**transport and golgi organization 2 homolog (Drosophila) (TANGO2), Equus caballus**

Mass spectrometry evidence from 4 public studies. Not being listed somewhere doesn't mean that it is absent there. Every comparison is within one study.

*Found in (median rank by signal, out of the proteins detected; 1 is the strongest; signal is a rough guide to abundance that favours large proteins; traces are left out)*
right ventricle	rank 1200 of 4600 (1 study)
left ventricle	rank 1100 of 3600 (2 studies)
right atrium	rank 1300 of 3900 (2 studies)
left atrium	rank 1400 of 3800 (2 studies)
articular cartilage	rank 2000 of 3000 (1 study)
superficial digital flexor tendon	rank 2800 of 4600 (1 study)
common digital extensor tendon	rank 2600 of 3800 (1 study)